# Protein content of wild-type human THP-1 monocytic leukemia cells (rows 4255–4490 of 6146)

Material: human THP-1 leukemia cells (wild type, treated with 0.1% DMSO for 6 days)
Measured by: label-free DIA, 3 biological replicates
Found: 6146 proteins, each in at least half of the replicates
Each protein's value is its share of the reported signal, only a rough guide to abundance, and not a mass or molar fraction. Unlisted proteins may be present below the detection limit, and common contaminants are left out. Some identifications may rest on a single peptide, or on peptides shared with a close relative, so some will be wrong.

Sideroflexin-2 (SFXN2): 13 ppm
Tuberin (TSC2): 13 ppm
Nuclear receptor-binding factor 2 (NRBF2): 13 ppm
Mediator of RNA polymerase II transcription subunit 24 (MED24): 13 ppm
Kinetochore-associated protein NSL1 homolog (NSL1): 13 ppm
Something about silencing protein 10 (UTP3): 13 ppm
Endonuclease G, mitochondrial (ENDOG): 13 ppm
Probable thioesterase PNKD (PNKD): 13 ppm
Ribosome biogenesis protein SLX9 homolog (SLX9): 13 ppm
Serine/threonine-protein phosphatase 2A catalytic subunit beta isoform (PPP2CB): 13 ppm
GRIP and coiled-coil domain-containing protein 1 (GCC1): 13 ppm
Galactocerebrosidase (GALC): 13 ppm
WD repeat-containing protein 74 (WDR74): 13 ppm
GRB2-associated-binding protein 2 (GAB2): 13 ppm
Cullin-associated NEDD8-dissociated protein 2 (CAND2): 13 ppm
Protein lin-28 homolog B (LIN28B): 13 ppm
WD repeat and FYVE domain-containing protein 2 (WDFY2): 13 ppm
Nuclear receptor corepressor 2 (NCOR2): 13 ppm
Spindle and kinetochore-associated protein 2 (SKA2): 13 ppm, found in 2 of 3
E3 ubiquitin-protein ligase MSL2 (MSL2): 13 ppm
Uncharacterized protein C9orf40 (C9orf40): 13 ppm
Trafficking protein particle complex subunit 13 (TRAPPC13): 13 ppm
Integrator complex subunit 14 (INTS14): 13 ppm
Zinc finger protein 217 (ZNF217): 13 ppm
Ubiquitin carboxyl-terminal hydrolase 16 (USP16): 13 ppm
Centrosome-associated protein CEP250 (CEP250): 13 ppm
Methylglutaconyl-CoA hydratase, mitochondrial (AUH): 13 ppm
NAD-capped RNA hydrolase NUDT12 (NUDT12): 13 ppm
Lysosomal acid glucosylceramidase (GBA1): 13 ppm
COMM domain-containing protein 2 (COMMD2): 13 ppm
tRNA (guanine(10)-N(2))-methyltransferase TRMT11 (TRMT11): 13 ppm
DnaJ homolog subfamily B member 6 (DNAJB6): 13 ppm
Tetratricopeptide repeat protein 7A (TTC7A): 13 ppm
MAP7 domain-containing protein 1 (MAP7D1): 13 ppm
Coiled-coil-helix-coiled-coil-helix domain-containing protein 7 (CHCHD7): 13 ppm
Serine protease HTRA4 (HTRA4): 13 ppm, found in 2 of 3
Protein transport protein Sec24A (SEC24A): 13 ppm, found in 2 of 3
Adapter molecule crk (CRK): 13 ppm
Kelch-like protein 36 (KLHL36): 13 ppm
N-alpha-acetyltransferase 20 (NAA20): 13 ppm
EH domain-binding protein 1-like protein 1 (EHBP1L1): 13 ppm
TOX high mobility group box family member 4 (TOX4): 13 ppm
Zinc finger protein 644 (ZNF644): 13 ppm
Synaptonemal complex protein 3 (SYCP3): 13 ppm, found in 2 of 3
Arf-GAP with GTPase, ANK repeat and PH domain-containing protein 3 (AGAP3): 13 ppm
Dynein axonemal intermediate chain 1 (DNAI1): 13 ppm
Ubiquitin-associated protein 1 (UBAP1): 13 ppm
Nuclear envelope integral membrane protein 1 (NEMP1): 13 ppm
Inositol polyphosphate 5-phosphatase OCRL (OCRL): 13 ppm
DNA (cytosine-5)-methyltransferase 3A (DNMT3A): 13 ppm
Multiple epidermal growth factor-like domains protein 8 (MEGF8): 13 ppm
Glutathione S-transferase C-terminal domain-containing protein (GSTCD): 13 ppm
RNA binding motif protein, X-linked-like-1 (RBMXL1): 13 ppm
Bromodomain-containing protein 9 (BRD9): 13 ppm
CUX1: 13 ppm
Interphotoreceptor matrix proteoglycan 1 (IMPG1): 13 ppm, found in 2 of 3
ER membrane protein complex subunit 8 (EMC8): 13 ppm
Pre-mRNA cleavage complex 2 protein Pcf11 (PCF11): 13 ppm
AP-5 complex subunit sigma-1 (AP5S1): 13 ppm
Interleukin-3 receptor subunit alpha (IL3RA): 13 ppm
SH3 domain-binding protein 5-like (SH3BP5L): 13 ppm
Glutaredoxin domain-containing cysteine-rich protein 1 (GRXCR1): 13 ppm
Transport and Golgi organization protein 2 homolog (TANGO2): 13 ppm
Transcription factor 12 (TCF12): 13 ppm
Formylglycine-generating enzyme (SUMF1): 13 ppm
Vitamin K-dependent protein S (PROS1): 13 ppm
Probable phospholipid-transporting ATPase IIB (ATP9B): 13 ppm
Ras GTPase-activating protein 2 (RASA2): 13 ppm
General transcription and DNA repair factor IIH helicase/translocase subunit XPB (ERCC3): 13 ppm
Vacuolar fusion protein MON1 homolog B (MON1B): 13 ppm
GPI-N-acetylgalactosamine transferase PGAP4 (PGAP4): 13 ppm
Proline-serine-threonine phosphatase-interacting protein 2 (PSTPIP2): 13 ppm
Inositol-tetrakisphosphate 1-kinase (ITPK1): 13 ppm
Arrestin domain-containing protein 1 (ARRDC1): 13 ppm
GDP-L-fucose synthase (GFUS): 12 ppm
Brefeldin A-inhibited guanine nucleotide-exchange protein 2 (ARFGEF2): 12 ppm
C2orf50: 12 ppm, found in 2 of 3
Actin-related protein 6 (ACTR6): 12 ppm
Zinc finger protein 331 (ZNF331): 12 ppm
Squalene monooxygenase (SQLE): 12 ppm
Paralemmin-1 (PALM): 12 ppm
Ras-related C3 botulinum toxin substrate 3 (RAC3): 12 ppm
Melanoma-associated antigen 4 (MAGEA4): 12 ppm
2-amino-3-ketobutyrate coenzyme A ligase, mitochondrial (GCAT): 12 ppm
Cytoplasmic tRNA 2-thiolation protein 2 (CTU2): 12 ppm
Protein PIGBOS1 (PIGBOS1): 12 ppm
Glutamine-rich protein 2 (QRICH2): 12 ppm
Serine/threonine-protein kinase A-Raf (ARAF): 12 ppm
1-phosphatidylinositol 3-phosphate 5-kinase (PIKFYVE): 12 ppm
Cytosolic iron-sulfur assembly component 2B (CIAO2B): 12 ppm
Fructosamine-3-kinase (FN3K): 12 ppm
Chromatin-remodeling ATPase INO80 (INO80): 12 ppm
WD repeat-containing protein 55 (WDR55): 12 ppm
E3 ubiquitin-protein ligase listerin (LTN1): 12 ppm
F-box only protein 22 (FBXO22): 12 ppm
Receptor-interacting serine/threonine-protein kinase 1 (RIPK1): 12 ppm
Single-pass membrane and coiled-coil domain-containing protein 4 (SMCO4): 12 ppm, found in 2 of 3
CD59 glycoprotein (CD59): 12 ppm
Alpha-ketoglutarate-dependent dioxygenase alkB homolog 4 (ALKBH4): 12 ppm
N-acetyllactosaminide beta-1,3-N-acetylglucosaminyltransferase 2 (B3GNT2): 12 ppm, found in 2 of 3
Transcription initiation factor TFIID subunit 12 (TAF12): 12 ppm
HEAT repeat-containing protein 6 (HEATR6): 12 ppm
Phospholipid transfer protein (PLTP): 12 ppm
ETS-related transcription factor Elf-2 (ELF2): 12 ppm
Phosphatidylinositol-3-phosphate phosphatase MTMR1 (MTMR1): 12 ppm
Focadhesin (FOCAD): 12 ppm
Speckle targeted PIP5K1A-regulated poly(A) polymerase (TUT1): 12 ppm
Rho GTPase-activating protein 18 (ARHGAP18): 12 ppm
Fatty-acid amide hydrolase 1 (FAAH): 12 ppm
Biotinidase (BTD): 12 ppm, found in 2 of 3
Hyccin (HYCC1): 12 ppm
RecQ-like DNA helicase BLM (BLM): 12 ppm
E3 ubiquitin-protein ligase NEDD4 (NEDD4): 12 ppm
Peroxisomal membrane protein PMP34 (SLC25A17): 12 ppm
Metalloproteinase inhibitor 1 (TIMP1): 12 ppm
Ubiquinone biosynthesis monooxygenase COQ6, mitochondrial (COQ6): 12 ppm
Sorting nexin-11 (SNX11): 12 ppm
Serine/threonine-protein phosphatase 6 regulatory ankyrin repeat subunit A (ANKRD28): 12 ppm
Ribosome-recycling factor, mitochondrial (MRRF): 12 ppm
F-box/WD repeat-containing protein 9 (FBXW9): 12 ppm
Sepiapterin reductase (SPR): 12 ppm
Chromosome transmission fidelity protein 18 homolog (CHTF18): 12 ppm
ATPase family AAA domain-containing protein 2 (ATAD2): 12 ppm
Perilipin-2 (PLIN2): 12 ppm
Gamma-tubulin complex component 6 (TUBGCP6): 12 ppm, found in 2 of 3
Biogenesis of lysosome-related organelles complex 1 subunit 1 (BLOC1S1): 12 ppm
Tetratricopeptide repeat protein 38 (TTC38): 12 ppm
Centromere protein U (CENPU): 12 ppm
MRG/MORF4L-binding protein (MRGBP): 12 ppm
Heat shock 70 kDa protein 13 (HSPA13): 12 ppm
Protein Mis18-alpha (MIS18A): 12 ppm, found in 2 of 3
CCR4-NOT transcription complex subunit 7 (CNOT7): 12 ppm
Putative RNA-binding protein 15B (RBM15B): 12 ppm
BRCA1-associated protein (BRAP): 12 ppm
NADH dehydrogenase [ubiquinone] 1 beta subcomplex subunit 5, mitochondrial (NDUFB5): 12 ppm
6-phosphofructo-2-kinase/fructose-2,6-bisphosphatase 3 (PFKFB3): 12 ppm
RING-box protein 2 (RNF7): 12 ppm
KIF-binding protein (KIFBP): 12 ppm
Immunoglobulin-binding protein 1 (IGBP1): 12 ppm
Diamine oxidase [copper-containing] (AOC1): 12 ppm
Phytanoyl-CoA dioxygenase, peroxisomal (PHYH): 12 ppm
Mitochondrial fission process protein 1 (MTFP1): 12 ppm
Peroxisomal membrane protein 4 (PXMP4): 12 ppm
Protein TASOR (TASOR): 12 ppm
Large ribosomal subunit protein mL42 (MRPL42): 12 ppm, found in 2 of 3
MAP7 domain-containing protein 3 (MAP7D3): 12 ppm
Tubulin beta-4A chain (TUBB4A): 12 ppm
Cyclin-L2 (CCNL2): 12 ppm
FAD synthase (FLAD1): 12 ppm
Nuclear factor related to kappa-B-binding protein (NFRKB): 12 ppm
Optineurin (OPTN): 12 ppm
Apolipoprotein L4 (APOL4): 12 ppm, found in 2 of 3
Forkhead box protein J3 (FOXJ3): 12 ppm
Calcium/calmodulin-dependent protein kinase type II subunit gamma (CAMK2G): 12 ppm
Extracellular sulfatase Sulf-2 (SULF2): 12 ppm
Ferredoxin-2, mitochondrial (FDX2): 12 ppm
Leucine-rich repeat-containing protein 41 (LRRC41): 12 ppm
Tumor necrosis factor receptor superfamily member 10A (TNFRSF10A): 12 ppm, found in 2 of 3
H/ACA ribonucleoprotein complex non-core subunit NAF1 (NAF1): 12 ppm
Prostaglandin reductase 2 (PTGR2): 12 ppm
Endoplasmic reticulum mannosyl-oligosaccharide 1,2-alpha-mannosidase (MAN1B1): 12 ppm
Glutamate-rich WD repeat-containing protein 1 (GRWD1): 12 ppm
Palmitoyltransferase ZDHHC20 (ZDHHC20): 12 ppm
Transducin-like enhancer protein 7 (TLE7): 12 ppm, found in 2 of 3
Hydroperoxide isomerase ALOXE3 (ALOXE3): 12 ppm, found in 2 of 3
Ras-related protein Rab-9A (RAB9A): 12 ppm
Oxysterol-binding protein-related protein 11 (OSBPL11): 12 ppm
Serine/threonine-protein phosphatase 2B catalytic subunit beta isoform (PPP3CB): 12 ppm
EEF1A lysine methyltransferase 2 (EEF1AKMT2): 12 ppm
Transcription elongation factor A protein-like 3 (TCEAL3): 12 ppm
Tetraspanin-31 (TSPAN31): 12 ppm
Adhesion G protein-coupled receptor L2 (ADGRL2): 12 ppm
Protein MON2 homolog (MON2): 12 ppm
Megakaryocyte-associated tyrosine-protein kinase (MATK): 12 ppm
TBC1 domain family member 9B (TBC1D9B): 12 ppm
HCLS1-associated protein X-1 (HAX1): 12 ppm
Torsin-4A (TOR4A): 12 ppm
Gem-associated protein 6 (GEMIN6): 12 ppm
ERI1 exoribonuclease 3 (ERI3): 12 ppm
Metal transporter CNNM3 (CNNM3): 12 ppm
Pre-mRNA-splicing factor SYF2 (SYF2): 11 ppm
Cyclin-Y-like protein 1 (CCNYL1): 11 ppm
NAD(P)H oxidoreductase RTN4IP1, mitochondrial (RTN4IP1): 11 ppm
AP-1 complex subunit sigma-1A (AP1S1): 11 ppm
Forkhead box protein P4 (FOXP4): 11 ppm
Mitochondrial import inner membrane translocase subunit Tim22 (TIMM22): 11 ppm
Guanine nucleotide exchange factor VAV2 (VAV2): 11 ppm
PMS1 protein homolog 1 (PMS1): 11 ppm
Ribosome quality control complex subunit TCF25 (TCF25): 11 ppm
Cytochrome c oxidase assembly factor 1 homolog (COA1): 11 ppm
Homologous-pairing protein 2 homolog (PSMC3IP): 11 ppm
Protein phosphatase 1 regulatory subunit 1C (PPP1R1C): 11 ppm
Polycomb group RING finger protein 3 (PCGF3): 11 ppm, found in 2 of 3
Condensin-2 complex subunit H2 (NCAPH2): 11 ppm
Single-stranded DNA-binding protein 4 (SSBP4): 11 ppm
Death-associated protein 1 (DAP): 11 ppm
Basal cell adhesion molecule (BCAM): 11 ppm
Serpin B7 (SERPINB7): 11 ppm
Uncharacterized aarF domain-containing protein kinase 2 (ADCK2): 11 ppm, found in 2 of 3
Serine/threonine-protein phosphatase 2A 65 kDa regulatory subunit A beta isoform (PPP2R1B): 11 ppm
5-formyltetrahydrofolate cyclo-ligase (MTHFS): 11 ppm
CTD nuclear envelope phosphatase 1 (CTDNEP1): 11 ppm
UbiA prenyltransferase domain-containing protein 1 (UBIAD1): 11 ppm, found in 2 of 3
Coiled-coil domain-containing protein 91 (CCDC91): 11 ppm
Histone-lysine N-methyltransferase 2A (KMT2A): 11 ppm
Mitochondrial import inner membrane translocase subunit Tim9 (TIMM9): 11 ppm, found in 2 of 3
Desmoglein-2 (DSG2): 11 ppm
Cytochrome b-c1 complex subunit Rieske, mitochondrial (UQCRFS1): 11 ppm
Dual specificity mitogen-activated protein kinase kinase 7 (MAP2K7): 11 ppm
PAX-interacting protein 1 (PAXIP1): 11 ppm
Transcription factor IIIB 90 kDa subunit (BRF1): 11 ppm
Atypical kinase COQ8A, mitochondrial (COQ8A): 11 ppm
Mortality factor 4-like protein 2 (MORF4L2): 11 ppm
MAP/microtubule affinity-regulating kinase 3 (MARK3): 11 ppm
Telomeric repeat-binding factor 2 (TERF2): 11 ppm
Ubiquilin-3 (UBQLN3): 11 ppm
Lys-63-specific deubiquitinase BRCC36 (BRCC3): 11 ppm
BolA-like protein 3 (BOLA3): 11 ppm, found in 2 of 3
Outer dense fiber protein 1 (ODF1): 11 ppm
Cytochrome b5 reductase 4 (CYB5R4): 11 ppm
Lysophospholipid acyltransferase LPCAT4 (LPCAT4): 11 ppm, found in 2 of 3
Oxidation resistance protein 1 (OXR1): 11 ppm
Protein cereblon (CRBN): 11 ppm, found in 2 of 3
BTB/POZ domain-containing protein 9 (BTBD9): 11 ppm
Inhibitor of growth protein 5 (ING5): 11 ppm
Protein Mis18-beta (OIP5): 11 ppm, found in 2 of 3
1-acyl-sn-glycerol-3-phosphate acyltransferase gamma (AGPAT3): 11 ppm
Folate receptor gamma (FOLR3): 11 ppm
DENN domain-containing protein 4C (DENND4C): 11 ppm
Autophagy-related protein 13 (ATG13): 11 ppm
Sterile alpha motif domain-containing protein 1 (SAMD1): 11 ppm
Protein BRICK1 (BRK1): 11 ppm
Zinc finger protein ubi-d4 (DPF2): 11 ppm
Unconventional prefoldin RPB5 interactor 1 (URI1): 11 ppm
Cysteine protease ATG4B (ATG4B): 11 ppm
C4orf3: 11 ppm